**Mus musculus Adam2 (Disintegrin and metalloproteinase domain-containing protein 2) [Q60718]**

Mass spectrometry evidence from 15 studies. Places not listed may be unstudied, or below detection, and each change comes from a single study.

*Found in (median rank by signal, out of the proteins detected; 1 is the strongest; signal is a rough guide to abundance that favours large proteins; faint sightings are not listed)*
- round spermatids — no. 530 of 6100 (2 studies, 500 to 550)
- sperm — no. 460 of 4200 (3 studies, 250 to 950)
- testis — no. 520 of 5200 (7 studies, 310 to 6100)

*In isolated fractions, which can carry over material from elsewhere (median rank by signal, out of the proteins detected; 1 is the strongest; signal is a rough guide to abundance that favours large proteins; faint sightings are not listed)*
- testis, 80S ribosomes — no. 100 of 1400 (1 study)

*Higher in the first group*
- sorted male germ cells from mouse testis; zygotene vs leptotene spermatocytes: 4.6× (n=3)
- sorted male germ cells from mouse testis; early pachytene vs zygotene spermatocytes: 3.8× (n=3)
- sorted male germ cells from mouse testis; early diplotene vs late pachytene spermatocytes: 1.5× (n=3)

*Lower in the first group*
- sperm from the cauda epididymis of 8-week-old male mice; Tmem232 knockout vs wild type: 2.1× (n=3)
- testis of 11-month-old male mice; human aromatase overexpression (AROM+) vs wild type: 2.5× (n=3)
- testes of adult mice; Mov10l1 conditional knockout vs littermate control: 2.3× (n=5)
- testis of six-week-old male C57 mice; NHWD870 (4 mg/kg, 3 weeks) vs untreated: 1.7× (n=3)